Title: LOC100306174, 60S ribosomal protein L18a, Glycine max

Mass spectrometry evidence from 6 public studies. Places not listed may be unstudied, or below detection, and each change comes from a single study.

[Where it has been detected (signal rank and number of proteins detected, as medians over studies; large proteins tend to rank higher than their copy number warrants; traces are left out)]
- seed	#310 of 3500 (1 study)
- miso (microbial community with Glycine max)	#240 of 1200 (1 study)
- alternative protein food	#490 of 4300 (1 study)
- tempeh (microbial community with Glycine max)	#310 of 1100 (1 study)
- tofu	#410 of 1300 (1 study)
- radicle	#1800 of 3100 (1 study)
- leaf	#3000 of 7200 (1 study)

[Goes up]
- flooding (2 days) vs non-flooded, in wild type [roots including hypocotyl of 4-day-old soybean seedlings, cultivar Enrei]: quantified only in WT flooded (n=3)